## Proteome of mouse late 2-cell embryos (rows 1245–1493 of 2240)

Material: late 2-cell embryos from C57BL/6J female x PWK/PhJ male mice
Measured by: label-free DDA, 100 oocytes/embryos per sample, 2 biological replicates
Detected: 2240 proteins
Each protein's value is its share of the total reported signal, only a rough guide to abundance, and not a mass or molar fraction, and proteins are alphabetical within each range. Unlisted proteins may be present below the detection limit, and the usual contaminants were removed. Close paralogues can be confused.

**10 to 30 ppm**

| symbol | accession |
| --- | --- |
| Abcb7 | Q61102 |
| Abcf1 | Q6P542 |
| Abhd10 | Q6PE15 |
| Acad10 | Q8K370 |
| Acbd5 | Q5XG73 |
| Actr1b | Q8R5C5 |
| Acyp1 | P56376 |
| Akap1 | O08715 |
| Aktip | Q64362 |
| Alad | P10518 |
| Aldh16a1 | Q571I9 |
| Amacr | O09174 |
| Ankfy1 | Q810B6 |
| Ap1g1 | P22892 |
| Ap3b1 | Q9Z1T1 |
| Ap3d1 | O54774 |
| Arl6ip1 | Q9JKW0 |
| Armc1 | Q9D7A8 |
| Atg3 | Q9CPX6 |
| Atp2b1/Atp2b4 | G5E829 |
| Atp5mg | Q9CPQ8 |
| Atp6v1d | P57746 |
| Atxn2l | Q7TQH0 |
| Bcl2l13 | P59017 |
| Becn1 | O88597 |
| Bmp15 | Q9Z0L4 |
| Bscl2 | Q9Z2E9 |
| C2cd5 | Q7TPS5 |
| Capn1 | O35350 |
| Cbx1 | P83917 |
| Ccdc69 | Q3TCJ8 |
| Ccndbp1 | Q3TVC7 |
| Cd2ap | Q9JLQ0 |
| Cdh1 | P09803 |
| Chchd4 | Q8VEA4 |
| Chek1 | O35280 |
| Chmp2a | Q9DB34 |
| Clint1 | Q99KN9 |
| Clpp | O88696 |
| Clptm1 | Q8VBZ3 |
| Cndp2 | Q9D1A2 |
| Cnot9 | Q9JKY0 |
| Cnpy4 | Q8BQ47 |
| Cobll1 | Q3UMF0 |
| Cops7b | Q8BV13 |
| Crkl | P47941 |
| Cryz | P47199 |
| Csad | Q9DBE0 |
| Cttn | Q60598 |
| Cul4a | Q3TCH7 |
| Cutc | Q9D8X1 |
| Dbndd1 | Q9CZ00 |
| Ddx39b | Q9Z1N5 |
| Dek | Q7TNV0 |
| Dennd4c | A6H8H2 |
| Dnajc11 | Q5U458 |
| Dnajc5 | P60904 |
| Dtymk | P97930 |
| Efl1 | Q8C0D5 |
| Eif2a | Q8BJW6 |
| Eif2b1 | Q99LC8 |
| Eif3d | O70194 |
| Eif3e | P60229 |
| Eif3f | Q9DCH4 |
| Eif3g | Q9Z1D1 |
| Eif4a2 | P10630 |
| Eif4b | Q8BGD9 |
| Eif4e1b | Q3UTA9 |
| Elmod2 | Q8BGF6 |
| Emc8 | O70378 |
| Epb41l5 | Q8BGS1 |
| Eps15 | P42567 |
| Eps8 | Q08509 |
| Ermp1 | Q3UVK0 |
| Faf1 | P54731 |
| Fam114a2 | Q8VE88 |
| Fam98a | Q3TJZ6 |
| Fasn | P19096 |
| Fhip1a | Q505K2 |
| Flad1 | Q8R123 |
| Focad | A2AKG8 |
| Fubp1 | Q91WJ8 |
| Gale | Q8R059 |
| Gdf9 | Q07105 |
| Get4 | Q9D1H7 |
| Gfer | P56213 |
| Glo1 | Q9CPU0 |
| Gnas | Q6R0H7 |
| Gnpnat1 | Q9JK38 |
| Golga2 | Q921M4 |
| Golga4 | Q91VW5 |
| Gpd1l | Q3ULJ0 |
| Gspt2 | Q149F3 |
| Gsta1/Gsta2 | P13745 |
| H1-1 | P43275 |
| H2az2/H2az1 | Q3THW5 |
| H3c1 | P68433 |
| Hacd3 | Q8K2C9 |
| Hdac6 | Q9Z2V5 |
| Hdhd2 | Q3UGR5 |
| Hdhd5 | Q91WM2 |
| Hm13 | Q9D8V0 |
| Hnrnpa0 | Q9CX86 |
| Hnrnpl | Q8R081 |
| Hnrnpul2 | Q00PI9 |
| Hprt1 | P00493 |
| Ide | Q9JHR7 |
| Ifitm3 | Q9CQW9 |
| Isca1 | Q9D924 |
| Iscu | Q9D7P6 |
| Khdc1b | P0C7A0 |
| Kit | P05532 |
| Lrrc57 | Q9D1G5 |
| Lrrfip2 | Q91WK0 |
| Lsm7 | Q9CQQ8 |
| Lztfl1 | Q9JHQ5 |
| Macf1 | Q9QXZ0 |
| Magoh/Magohb | P61327 |
| Map1lc3b | Q9CQV6 |
| Mapk8 | Q91Y86 |
| Mcm2 | P97310 |
| Mcm4 | P49717 |
| Mcm5 | P49718 |
| Mcm7 | Q61881 |
| Mff | Q6PCP5 |
| Mospd1 | Q8VEL0 |
| Mpi | Q924M7 |
| Msh6 | P54276 |
| Mtch1 | Q791T5 |
| Mtfr1l | Q9CWE0 |
| Mtor | Q9JLN9 |
| Mtx1 | P47802 |
| Mtx2 | O88441 |
| Myo18a | Q9JMH9 |
| Naa15 | Q80UM3 |
| Naa16 | Q9DBB4 |
| Nae1 | Q8VBW6 |
| Naprt | Q8CC86 |
| Nckap1 | P28660 |
| Ncln | Q8VCM8 |
| Ncstn | P57716 |
| Ndrg4 | Q8BTG7 |
| Ndufa13 | Q9ERS2 |
| Ndufb11 | O09111 |
| Ndufb9 | Q9CQJ8 |
| Ndufs6 | P52503 |
| Ndufs7 | Q9DC70 |
| Nme2 | Q01768 |
| Nopchap1 | Q9CX66 |
| Npc1 | O35604 |
| Nudt2 | P56380 |
| Nup107 | Q8BH74 |
| Odf2 | A3KGV1 |
| Pafah1b2 | Q61206 |
| Paip2b | Q91W45 |
| Pak2 | Q8CIN4 |
| Pan2 | Q8BGF7 |
| Parp12 | Q8BZ20 |
| Pcbd2 | Q9CZL5 |
| Pdk3 | Q922H2 |
| Pex1 | Q5BL07 |
| Pex13 | Q9D0K1 |
| Pik3c3 | Q6PF93 |
| Pip4k2c | Q91XU3 |
| Plk1 | Q07832 |
| Pls3 | Q99K51 |
| Pmm2 | Q9Z2M7 |
| Pole4 | Q9CQ36 |
| Ppm1a | P49443 |
| Ppm1h | Q3UYC0 |
| Ppp2r2a | Q6P1F6 |
| Ppp4r1 | Q8K2V1 |
| Prkaa1 | Q5EG47 |
| Prkar2a | P12367 |
| Prkcd | P28867 |
| Prmt1 | Q9JIF0 |
| Prpf19 | Q99KP6 |
| Prpf8 | Q99PV0 |
| Ptgis | O35074 |
| Ptgr1 | Q91YR9 |
| Rdh12 | Q8BYK4 |
| Reep2 | Q8VCD6 |
| Rfk | Q8CFV9 |
| Rictor | Q6QI06 |
| Rmdn1 | Q9DCV4 |
| Rnf170 | Q8CBG9 |
| Rnh1 | Q91VI7 |
| Rnmt | Q9D0L8 |
| Rpl19 | P84099 |
| Rpl22 | P67984 |
| Rpl5 | P47962 |
| Rps21 | Q9CQR2 |
| Rps23 | P62267 |
| Rps24 | P62849 |
| Rps28 | P62858 |
| Rps6ka1/Rps6ka2 | P18653 |
| Rps6ka3 | P18654 |
| Rraga/Rragb | Q80X95 |
| Rtn4 | Q99P72 |
| Scamp1 | Q8K021 |
| Sdf2l1 | Q9ESP1 |
| Sec61b | Q9CQS8 |
| Sec61g | P60060 |
| Sec63 | Q8VHE0 |
| Sephs2 | P97364 |
| Septin11 | Q8C1B7 |
| Septin2 | P42208 |
| Septin7 | O55131 |
| Shmt2 | Q9CZN7 |
| Slc11a2 | P49282 |
| Slc12a7 | Q9WVL3 |
| Slc25a1 | Q8JZU2 |
| Slc25a35 | Q5SWT3 |
| Smc2 | Q8CG48 |
| Snd1 | Q78PY7 |
| Snrnp200 | Q6P4T2 |
| Snrpd1 | P62315 |
| Srsf2 | Q62093 |
| Stk24 | Q99KH8 |
| Stom | P54116 |
| Stt3a | P46978 |
| Tdrkh | Q80VL1 |
| Thumpd1 | Q99J36 |
| Timm13 | P62075 |
| Timm9 | Q9WV98 |
| Tmed3 | Q78IS1 |
| Tmem165 | P52875 |
| Tmpo | Q61033 |
| Tnfaip8 | Q921Z5 |
| Tollip | Q9QZ06 |
| Tra2b | P62996 |
| Trip13 | Q3UA06 |
| Twf1 | Q91YR1 |
| Tyms | P07607 |
| Ube4b | Q9ES00 |
| Ubl4a | P21126 |
| Ubqln2 | Q9QZM0 |
| Uchl5 | Q9WUP7 |
| Ufm1 | P61961 |
| Usp46 | P62069 |
| Usp47 | Q8BY87 |
| Vps13a | Q5H8C4 |
| Vti1b | O88384 |
| Wdr37 | Q8CBE3 |
| Wdr48 | Q8BH57 |
| Wwc2 | Q6NXJ0 |
| Xrcc6 | P23475 |
| Yap1 | P46938 |
| Ykt6 | Q9CQW1 |